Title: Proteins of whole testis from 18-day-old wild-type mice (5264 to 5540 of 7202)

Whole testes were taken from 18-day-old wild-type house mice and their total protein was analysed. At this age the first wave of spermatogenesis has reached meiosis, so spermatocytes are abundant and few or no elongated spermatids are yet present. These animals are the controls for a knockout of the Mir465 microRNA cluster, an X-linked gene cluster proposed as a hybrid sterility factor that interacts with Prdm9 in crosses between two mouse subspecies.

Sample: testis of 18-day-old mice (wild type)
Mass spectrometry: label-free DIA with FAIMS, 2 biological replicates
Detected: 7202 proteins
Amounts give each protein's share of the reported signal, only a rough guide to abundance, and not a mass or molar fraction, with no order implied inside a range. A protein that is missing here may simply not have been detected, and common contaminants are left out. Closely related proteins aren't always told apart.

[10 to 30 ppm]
{"Symbol": "Amz2", "Protein": "Archaemetzincin-2"}
{"Symbol": "Atp1b2", "Protein": "Sodium/potassium-transporting ATPase subunit beta-2"}
{"Symbol": "C4b", "Protein": "Complement C4-B"}
{"Symbol": "Cacna2d1", "Protein": "Voltage-dependent calcium channel subunit alpha-2/delta-1"}
{"Symbol": "Cidea", "Protein": "Lipid transferase CIDEA"}
{"Symbol": "Cntfr", "Protein": "Ciliary neurotrophic factor receptor subunit alpha"}
{"Symbol": "Derl2", "Protein": "Derlin-2"}
{"Symbol": "Dync2li1", "Protein": "Cytoplasmic dynein 2 light intermediate chain 1"}
{"Symbol": "Dynlt3", "Protein": "Dynein light chain Tctex-type 3"}
{"Symbol": "Ect2", "Protein": "Protein ECT2"}
{"Symbol": "Fam118b", "Protein": "Protein FAM118B"}
{"Symbol": "Fastkd2", "Protein": "FAST kinase domain-containing protein 2, mitochondrial"}
{"Symbol": "Fbxw8", "Protein": "F-box/WD repeat-containing protein 8"}
{"Symbol": "Fer", "Protein": "Tyrosine-protein kinase Fer"}
{"Symbol": "Fhit", "Protein": "Bis(5'-adenosyl)-triphosphatase"}
{"Symbol": "Galnt12", "Protein": "Polypeptide N-acetylgalactosaminyltransferase 12"}
{"Symbol": "Ghitm", "Protein": "Growth hormone-inducible transmembrane protein"}
{"Symbol": "Igkv1-135", "Protein": "Immunoglobulin kappa variable 1-135"}
{"Symbol": "Igsf11", "Protein": "Immunoglobulin superfamily member 11"}
{"Symbol": "Ikbkb", "Protein": "Inhibitor of nuclear factor kappa-B kinase subunit beta"}
{"Symbol": "Impa2", "Protein": "Inositol monophosphatase 2"}
{"Symbol": "Kdm3b", "Protein": "Lysine-specific demethylase 3B"}
{"Symbol": "Lpin1", "Protein": "Phosphatidate phosphatase LPIN1"}
{"Symbol": "Lrrc42", "Protein": "Leucine-rich repeat-containing protein 42"}
{"Symbol": "Lrrc8d", "Protein": "Volume-regulated anion channel subunit LRRC8D"}
{"Symbol": "Lypd10", "Protein": "Ly6/PLAUR domain containing 10"}
{"Symbol": "Lzts2", "Protein": "Leucine zipper putative tumor suppressor 2"}
{"Symbol": "Mapk7", "Protein": "Mitogen-activated protein kinase 7"}
{"Symbol": "Med22", "Protein": "Mediator of RNA polymerase II transcription subunit 22"}
{"Symbol": "Mrm1", "Protein": "rRNA methyltransferase 1, mitochondrial"}
{"Symbol": "Mrps31", "Protein": "Small ribosomal subunit protein mS31"}
{"Symbol": "Mrps33", "Protein": "Small ribosomal subunit protein mS33"}
{"Symbol": "Ndufaf4", "Protein": "NADH dehydrogenase [ubiquinone] 1 alpha subcomplex assembly factor 4"}
{"Symbol": "Nprl3", "Protein": "GATOR1 complex protein NPRL3"}
{"Symbol": "Nxf2", "Protein": "Nuclear RNA export factor 2"}
{"Symbol": "Nxnl2", "Protein": "Nucleoredoxin-like protein 2"}
{"Symbol": "Pars2", "Protein": "Probable proline--tRNA ligase, mitochondrial"}
{"Symbol": "Pcolce", "Protein": "Procollagen C-endopeptidase enhancer 1"}
{"Symbol": "Pdzd8", "Protein": "PDZ domain-containing protein 8"}
{"Symbol": "Phka2", "Protein": "Phosphorylase b kinase regulatory subunit alpha, liver isoform"}
{"Symbol": "Plekha8", "Protein": "Pleckstrin homology domain-containing family A member 8"}
{"Symbol": "Plscr3", "Protein": "Phospholipid scramblase 3"}
{"Symbol": "Pnisr", "Protein": "Arginine/serine-rich protein PNISR"}
{"Symbol": "Pnpo", "Protein": "Pyridoxine-5'-phosphate oxidase"}
{"Symbol": "Polr1h", "Protein": "DNA-directed RNA polymerase I subunit RPA12"}
{"Symbol": "Polr3d", "Protein": "DNA-directed RNA polymerase III subunit RPC4"}
{"Symbol": "Ppfibp2", "Protein": "Liprin-beta-2"}
{"Symbol": "Ptk2b", "Protein": "Protein-tyrosine kinase 2-beta"}
{"Symbol": "Qrsl1", "Protein": "Glutamyl-tRNA(Gln) amidotransferase subunit A, mitochondrial"}
{"Symbol": "Rnaseh1", "Protein": "Ribonuclease H1"}
{"Symbol": "Sardh", "Protein": "Sarcosine dehydrogenase, mitochondrial"}
{"Symbol": "Sdk1", "Protein": "Protein sidekick-1"}
{"Symbol": "Serpina6", "Protein": "Corticosteroid-binding globulin"}
{"Symbol": "Shc1", "Protein": "SHC-transforming protein 1"}
{"Symbol": "Srcap", "Protein": "Snf2-related CREBBP activator protein"}
{"Symbol": "Suco", "Protein": "SUN domain-containing ossification factor"}
{"Symbol": "Tanc2", "Protein": "Protein TANC2"}
{"Symbol": "Tcf20", "Protein": "Transcription factor 20"}
{"Symbol": "Tmem175", "Protein": "Endosomal/lysosomal proton channel TMEM175"}
{"Symbol": "Tnrc6b", "Protein": "Trinucleotide repeat-containing gene 6B protein"}
{"Symbol": "Trip11", "Protein": "Thyroid hormone receptor interactor 11"}
{"Symbol": "Trip4", "Protein": "Activating signal cointegrator 1"}
{"Symbol": "Txnrd2", "Protein": "Thioredoxin reductase 2, mitochondrial"}
{"Symbol": "Vps13d", "Protein": "Vacuolar protein sorting 13D"}
{"Symbol": "Wdr59", "Protein": "GATOR2 complex protein WDR59"}
{"Symbol": "Ybx3", "Protein": "Y-box-binding protein 3"}
{"Symbol": "Zbtb20", "Protein": "Zinc finger and BTB domain-containing protein 20"}
{"Symbol": "Zc3h13", "Protein": "Zinc finger CCCH domain-containing protein 13"}
{"Symbol": "Zmym4", "Protein": "Zinc finger MYM-type protein 4"}

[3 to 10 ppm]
{"Gene name": "Abca9", "Name": "ATP-binding cassette sub-family A member 9"}
{"Gene name": "Abhd17b", "Name": "Alpha/beta hydrolase domain-containing protein 17B"}
{"Gene name": "Abl2", "Name": "Tyrosine-protein kinase ABL2"}
{"Gene name": "Abraxas2", "Name": "BRISC complex subunit Abraxas 2"}
{"Gene name": "Acap2", "Name": "Arf-GAP with coiled-coil, ANK repeat and PH domain-containing protein 2"}
{"Gene name": "Acss3", "Name": "Acyl-CoA synthetase short-chain family member 3, mitochondrial"}
{"Gene name": "Adcy9", "Name": "Adenylate cyclase type 9"}
{"Gene name": "Ahnak2", "Name": "AHNAK nucleoprotein 2"}
{"Gene name": "Airim", "Name": "AFG2-interacting ribosome maturation factor"}
{"Gene name": "Akap1", "Name": "A-kinase anchor protein 1, mitochondrial"}
{"Gene name": "Alg9", "Name": "Alpha-1,2-mannosyltransferase ALG9"}
{"Gene name": "Ankrd10", "Name": "Ankyrin repeat domain-containing protein 10"}
{"Gene name": "Ap5z1", "Name": "AP-5 complex subunit zeta-1"}
{"Gene name": "Arid4a", "Name": "AT-rich interactive domain-containing protein 4A"}
{"Gene name": "Arxes1/Arxes2", "Name": "Adipocyte-related X-chromosome expressed sequence 1"}
{"Gene name": "Atp2a3", "Name": "Sarcoplasmic/endoplasmic reticulum calcium ATPase 3"}
{"Gene name": "Atp6v0a2", "Name": "V-type proton ATPase 116 kDa subunit a 2"}
{"Gene name": "Aurka", "Name": "Aurora kinase A"}
{"Gene name": "B3galt6", "Name": "Beta-1,3-galactosyltransferase 6"}
{"Gene name": "B3gat3", "Name": "Galactosylgalactosylxylosylprotein 3-beta-glucuronosyltransferase 3"}
{"Gene name": "Bbs2", "Name": "BBSome complex member BBS2"}
{"Gene name": "Bok", "Name": "Bcl-2-related ovarian killer protein"}
{"Gene name": "Brme1", "Name": "Break repair meiotic recombinase recruitment factor 1"}
{"Gene name": "C2cd4c", "Name": "C2 calcium-dependent domain-containing protein 4C"}
{"Gene name": "Cars2", "Name": "Probable cysteine--tRNA ligase, mitochondrial"}
{"Gene name": "Ccdc186", "Name": "Coiled-coil domain-containing protein 186"}
{"Gene name": "Ccdc50", "Name": "Coiled-coil domain-containing protein 50"}
{"Gene name": "Ccdc73", "Name": "Coiled-coil domain-containing protein 73"}
{"Gene name": "Ccp110", "Name": "Centriolar coiled-coil protein of 110 kDa"}
{"Gene name": "Ccz1", "Name": "Vacuolar fusion protein CCZ1 homolog"}
{"Gene name": "Cdc27", "Name": "Cell division cycle protein 27 homolog"}
{"Gene name": "Cdh5", "Name": "Cadherin-5"}
{"Gene name": "Cdk17", "Name": "Cyclin-dependent kinase 17"}
{"Gene name": "Cenpc", "Name": "Centromere protein C"}
{"Gene name": "Cenpe", "Name": "Centromere-associated protein E"}
{"Gene name": "Cep192", "Name": "Centrosomal protein 192"}
{"Gene name": "Chchd10", "Name": "Coiled-coil-helix-coiled-coil-helix domain containing 10"}
{"Gene name": "Cit", "Name": "Citron Rho-interacting kinase"}
{"Gene name": "Cnp", "Name": "2',3'-cyclic-nucleotide 3'-phosphodiesterase"}
{"Gene name": "Cpn1", "Name": "Carboxypeptidase N catalytic chain"}
{"Gene name": "Crym", "Name": "Ketimine reductase mu-crystallin"}
{"Gene name": "Ctbs", "Name": "Di-N-acetylchitobiase"}
{"Gene name": "Ctdsp1", "Name": "Carboxy-terminal domain RNA polymerase II polypeptide A small phosphatase 1"}
{"Gene name": "D17h6s53e", "Name": "Uncharacterized protein C6orf47 homolog"}
{"Gene name": "Daxx", "Name": "Death domain-associated protein 6"}
{"Gene name": "Dcaf11", "Name": "DDB1- and CUL4-associated factor 11"}
{"Gene name": "Dcaf5", "Name": "DDB1- and CUL4-associated factor 5"}
{"Gene name": "Depdc5", "Name": "GATOR1 complex protein DEPDC5"}
{"Gene name": "Diaph3", "Name": "Protein diaphanous homolog 3"}
{"Gene name": "Dnajb12", "Name": "DnaJ homolog subfamily B member 12"}
{"Gene name": "Dnajc21", "Name": "DnaJ homolog subfamily C member 21"}
{"Gene name": "Dnajc5", "Name": "DnaJ homolog subfamily C member 5"}
{"Gene name": "Donson", "Name": "Protein downstream neighbor of Son"}
{"Gene name": "Dtna", "Name": "Dystrobrevin alpha"}
{"Gene name": "Dysf", "Name": "Dysferlin"}
{"Gene name": "Efnb1", "Name": "Ephrin-B1"}
{"Gene name": "Elavl3", "Name": "ELAV-like protein 3"}
{"Gene name": "Elmo2", "Name": "Engulfment and cell motility protein 2"}
{"Gene name": "Eloa", "Name": "Elongin-A"}
{"Gene name": "Entpd1", "Name": "Ectonucleoside triphosphate diphosphohydrolase 1"}
{"Gene name": "Epg5", "Name": "Ectopic P granules protein 5 homolog"}
{"Gene name": "Exog", "Name": "Nuclease EXOG, mitochondrial"}
{"Gene name": "Exosc1", "Name": "Exosome complex component CSL4"}
{"Gene name": "Ezhip", "Name": "EZH inhibitory protein"}
{"Gene name": "F10", "Name": "Coagulation factor X"}
{"Gene name": "Fam98c", "Name": "Family with sequence similarity 98, member C"}
{"Gene name": "Fbxo9", "Name": "F-box only protein 9"}
{"Gene name": "Fgfr1op2", "Name": "FGFR1 oncogene partner 2 homolog"}
{"Gene name": "Gab1", "Name": "GRB2-associated-binding protein 1"}
{"Gene name": "Garre1", "Name": "Granule associated Rac and RHOG effector 1"}
{"Gene name": "Gbp7", "Name": "Guanylate-binding protein 7"}
{"Gene name": "Gcc1", "Name": "GRIP and coiled-coil domain-containing protein 1"}
{"Gene name": "Gemin2", "Name": "Gem-associated protein 2"}
{"Gene name": "Gk5", "Name": "Glycerol kinase 5"}
{"Gene name": "Gm773", "Name": "Gene model 773, (NCBI)"}
{"Gene name": "Gnl3l", "Name": "Guanine nucleotide-binding protein-like 3-like protein"}
{"Gene name": "Gorab", "Name": "RAB6-interacting golgin"}
{"Gene name": "Gpr89", "Name": "Golgi pH regulator"}
{"Gene name": "Gramd1b", "Name": "Protein Aster-B"}
{"Gene name": "Gstcd", "Name": "Glutathione S-transferase C-terminal domain-containing protein"}
{"Gene name": "Hmg20a", "Name": "High mobility group protein 20A"}
{"Gene name": "Hps6", "Name": "BLOC-2 complex member HPS6"}
{"Gene name": "Ift172", "Name": "Intraflagellar transport protein 172 homolog"}
{"Gene name": "Ino80", "Name": "Chromatin-remodeling ATPase INO80"}
{"Gene name": "Itprid2", "Name": "Protein ITPRID2"}
{"Gene name": "Kif20a", "Name": "Kinesin-like protein KIF20A"}
{"Gene name": "Klhl11", "Name": "Kelch-like protein 11"}
{"Gene name": "Klhl42", "Name": "Kelch-like protein 42"}
{"Gene name": "Lage3", "Name": "EKC/KEOPS complex subunit Lage3"}
{"Gene name": "Leng8", "Name": "Leukocyte receptor cluster member 8 homolog"}
{"Gene name": "Lrch4", "Name": "Leucine-rich repeat and calponin homology domain-containing protein 4"}
{"Gene name": "Madd", "Name": "MAP kinase-activating death domain protein"}
{"Gene name": "Map3k3", "Name": "Mitogen-activated protein kinase kinase kinase 3"}
{"Gene name": "Mars2", "Name": "Methionine--tRNA ligase, mitochondrial"}
{"Gene name": "Mcrip2", "Name": "MAPK regulated corepressor interacting protein 2"}
{"Gene name": "Med21", "Name": "Mediator of RNA polymerase II transcription subunit 21"}
{"Gene name": "Mgrn1", "Name": "E3 ubiquitin-protein ligase MGRN1"}
{"Gene name": "Mical3", "Name": "[F-actin]-monooxygenase MICAL3"}
{"Gene name": "Mmrn2", "Name": "Multimerin-2"}
{"Gene name": "Mras", "Name": "Ras-related protein M-Ras"}
{"Gene name": "Mrps12", "Name": "Small ribosomal subunit protein uS12m"}
{"Gene name": "Mtg1", "Name": "Mitochondrial ribosome-associated GTPase 1"}
{"Gene name": "Mtmr14", "Name": "Phosphatidylinositol-3,5-bisphosphate 3-phosphatase MTMR14"}
{"Gene name": "N4bp1", "Name": "NEDD4-binding protein 1"}
{"Gene name": "Naa38", "Name": "N-alpha-acetyltransferase 38, NatC auxiliary subunit"}
{"Gene name": "Ndor1", "Name": "NADPH-dependent diflavin oxidoreductase 1"}
{"Gene name": "Nek3", "Name": "Serine/threonine-protein kinase Nek3"}
{"Gene name": "Neu1", "Name": "Sialidase-1"}
{"Gene name": "Nf2", "Name": "Merlin"}
{"Gene name": "Nfatc2", "Name": "Nuclear factor of activated T-cells, cytoplasmic 2"}
{"Gene name": "Nfatc3", "Name": "Nuclear factor of activated T-cells, cytoplasmic 3"}
{"Gene name": "Nhsl2", "Name": "NHS-like protein 2"}
{"Gene name": "Nol9", "Name": "Polynucleotide 5'-hydroxyl-kinase NOL9"}
{"Gene name": "Nqo1", "Name": "NAD(P)H dehydrogenase [quinone] 1"}
{"Gene name": "Nrbp2", "Name": "Nuclear receptor-binding protein 2"}
{"Gene name": "Nsd2", "Name": "Histone-lysine N-methyltransferase NSD2"}
{"Gene name": "Nsmaf", "Name": "Protein FAN"}
{"Gene name": "Ostm1", "Name": "Osteopetrosis-associated transmembrane protein 1"}
{"Gene name": "Pan2", "Name": "PAN2-PAN3 deadenylation complex catalytic subunit Pan2"}
{"Gene name": "Pcbd1", "Name": "Pterin-4-alpha-carbinolamine dehydratase"}
{"Gene name": "Pde8a", "Name": "High affinity cAMP-specific and IBMX-insensitive 3',5'-cyclic phosphodiesterase 8A"}
{"Gene name": "Pex12", "Name": "Peroxisome assembly protein 12"}
{"Gene name": "Pex26", "Name": "Peroxisome assembly protein 26"}
{"Gene name": "Pgam2", "Name": "Phosphoglycerate mutase 2"}
{"Gene name": "Pglyrp2", "Name": "N-acetylmuramoyl-L-alanine amidase"}
{"Gene name": "Phc2", "Name": "Polyhomeotic-like protein 2"}
{"Gene name": "Phrf1", "Name": "PHD and RING finger domain-containing protein 1"}
{"Gene name": "Pias1", "Name": "E3 SUMO-protein ligase PIAS1"}
{"Gene name": "Pik3ca", "Name": "Phosphatidylinositol 4,5-bisphosphate 3-kinase catalytic subunit alpha isoform"}
{"Gene name": "Pja1", "Name": "E3 ubiquitin-protein ligase Praja-1"}
{"Gene name": "Plcg2", "Name": "1-phosphatidylinositol 4,5-bisphosphate phosphodiesterase gamma-2"}
{"Gene name": "Pomt1", "Name": "Protein O-mannosyl-transferase 1"}
{"Gene name": "Pon1", "Name": "Serum paraoxonase/arylesterase 1"}
{"Gene name": "Ppp1r11", "Name": "E3 ubiquitin-protein ligase PPP1R11"}
{"Gene name": "Ppp4r4", "Name": "Serine/threonine-protein phosphatase 4 regulatory subunit 4"}
{"Gene name": "Pramel1", "Name": "Preferentially expressed antigen in melanoma-like protein 1"}
{"Gene name": "Prnd", "Name": "Prion-like protein doppel"}
{"Gene name": "Psmg4", "Name": "Proteasome assembly chaperone 4"}
{"Gene name": "Ptprf", "Name": "Receptor-type tyrosine-protein phosphatase F"}
{"Gene name": "Ptprm", "Name": "Receptor-type tyrosine-protein phosphatase mu"}
{"Gene name": "Purg", "Name": "Purine-rich element-binding protein gamma"}
{"Gene name": "Rab43", "Name": "Ras-related protein Rab-43"}
{"Gene name": "Rangrf", "Name": "Ran guanine nucleotide release factor"}
{"Gene name": "Rbfox2", "Name": "RNA binding protein fox-1 homolog 2"}
{"Gene name": "Rbm38", "Name": "RNA-binding protein 38"}
{"Gene name": "Rbpj", "Name": "Recombining binding protein suppressor of hairless"}
{"Gene name": "Rc3h1", "Name": "Roquin-1"}
{"Gene name": "Rcor1", "Name": "REST corepressor 1"}
{"Gene name": "Rec8", "Name": "Meiotic recombination protein REC8 homolog"}
{"Gene name": "Rfx1", "Name": "MHC class II regulatory factor RFX1"}
{"Gene name": "Rhbdf2", "Name": "Inactive rhomboid protein 2"}
{"Gene name": "Rnf123", "Name": "E3 ubiquitin-protein ligase RNF123"}
{"Gene name": "Rpf1", "Name": "Ribosome production factor 1"}
{"Gene name": "Rpl39", "Name": "Large ribosomal subunit protein eL39"}
{"Gene name": "Rrn3", "Name": "RNA polymerase I-specific transcription initiation factor RRN3"}
{"Gene name": "Rrp15", "Name": "RRP15-like protein"}
{"Gene name": "Rsc1a1", "Name": "Regulatory solute carrier protein family 1 member 1"}
{"Gene name": "Rtf2", "Name": "Replication termination factor 2"}
{"Gene name": "S100a11", "Name": "Protein S100-A11"}
{"Gene name": "Sdcbp", "Name": "Syntenin-1"}
{"Gene name": "Sec14l1", "Name": "SEC14-like protein 1"}
{"Gene name": "Septin5", "Name": "Septin-5"}
{"Gene name": "Serpinf1", "Name": "Pigment epithelium-derived factor"}
{"Gene name": "Sgsm3", "Name": "Small G protein signaling modulator 3"}
{"Gene name": "Slc12a7", "Name": "Solute carrier family 12 member 7"}
{"Gene name": "Slc1a4", "Name": "Neutral amino acid transporter A"}
{"Gene name": "Slc25a35", "Name": "Solute carrier family 25 member 35"}
{"Gene name": "Slc30a9", "Name": "Proton-coupled zinc antiporter SLC30A9, mitochondrial"}
{"Gene name": "Slc33a1", "Name": "Acetyl-coenzyme A transporter 1"}
{"Gene name": "Slc36a1", "Name": "Proton-coupled amino acid transporter 1"}
{"Gene name": "Slc7a6", "Name": "Y+L amino acid transporter 2"}
{"Gene name": "Sltm", "Name": "SAFB-like transcription modulator"}
{"Gene name": "Snip1", "Name": "Smad nuclear-interacting protein 1"}
{"Gene name": "Sorl1", "Name": "Sortilin-related receptor"}
{"Gene name": "Spindoc", "Name": "Spindlin interactor and repressor of chromatin-binding protein"}
{"Gene name": "St3gal6", "Name": "Type 2 lactosamine alpha-2,3-sialyltransferase"}
{"Gene name": "Strada", "Name": "STE20-related kinase adapter protein alpha"}
{"Gene name": "Sumf2", "Name": "Inactive C-alpha-formylglycine-generating enzyme 2"}
{"Gene name": "Sumo3", "Name": "Small ubiquitin-related modifier 3"}
{"Gene name": "Svil", "Name": "Supervillin"}
{"Gene name": "Taf10", "Name": "Transcription initiation factor TFIID subunit 10"}
{"Gene name": "Tbc1d22b", "Name": "TBC1 domain family, member 22B"}
{"Gene name": "Tbck", "Name": "TBC domain-containing protein kinase-like protein"}
{"Gene name": "Tex19.1", "Name": "Testis-expressed protein 19.1"}
{"Gene name": "Tgfbrap1", "Name": "Transforming growth factor-beta receptor-associated protein 1"}
{"Gene name": "Tia1", "Name": "Cytotoxic granule associated RNA binding protein TIA1"}
{"Gene name": "Tmem131", "Name": "Transmembrane protein 131"}
{"Gene name": "Tmem161a", "Name": "Transmembrane protein 161A"}
{"Gene name": "Tmem192", "Name": "Transmembrane protein 192"}
{"Gene name": "Tmem59", "Name": "Transmembrane protein 59"}
{"Gene name": "Tmem65", "Name": "Transmembrane protein 65"}
{"Gene name": "Tmem87b", "Name": "Transmembrane protein 87B"}
{"Gene name": "Tomm5", "Name": "Mitochondrial import receptor subunit TOM5 homolog"}
{"Gene name": "Tor1aip2", "Name": "Torsin-1A-interacting protein 2"}
{"Gene name": "Trmt61a", "Name": "tRNA (adenine(58)-N(1))-methyltransferase catalytic subunit TRMT61A"}
{"Gene name": "Trmu", "Name": "Mitochondrial tRNA-specific 2-thiouridylase 1"}
{"Gene name": "Trpc4ap", "Name": "Short transient receptor potential channel 4-associated protein"}
{"Gene name": "Tsen2", "Name": "tRNA-splicing endonuclease subunit Sen2"}
{"Gene name": "Tut7", "Name": "Terminal uridylyltransferase 7"}
{"Gene name": "Twsg1", "Name": "Twisted gastrulation protein homolog 1"}
{"Gene name": "Txnip", "Name": "Thioredoxin-interacting protein"}
{"Gene name": "Tyw1", "Name": "S-adenosyl-L-methionine-dependent tRNA 4-demethylwyosine synthase TYW1"}
{"Gene name": "Ugdh", "Name": "UDP-glucose 6-dehydrogenase"}
{"Gene name": "Upp1", "Name": "Uridine phosphorylase 1"}
{"Gene name": "Wipf2", "Name": "WAS/WASL-interacting protein family member 2"}
{"Gene name": "Zfyve16", "Name": "Zinc finger FYVE domain-containing protein 16"}
{"Gene name": "Znf516", "Name": "Zinc finger protein 516"}
{"Gene name": "Znf609", "Name": "Zinc finger protein 609"}